== Bos taurus Junctophilin (JPH1) [G5E5B8] ==

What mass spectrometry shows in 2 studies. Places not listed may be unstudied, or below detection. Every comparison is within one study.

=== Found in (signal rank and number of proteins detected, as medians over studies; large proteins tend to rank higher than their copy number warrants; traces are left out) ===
* skeletal muscle	no. 590 of 940 (1 study)
* myoblasts	no. 3200 of 4800 (1 study)

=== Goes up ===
* primary bovine myoblast lines derived from skeletal muscle and expanded in culture | conventional differentiation medium vs undifferentiated myoblasts in myoblast medium | 1.6× (n=2)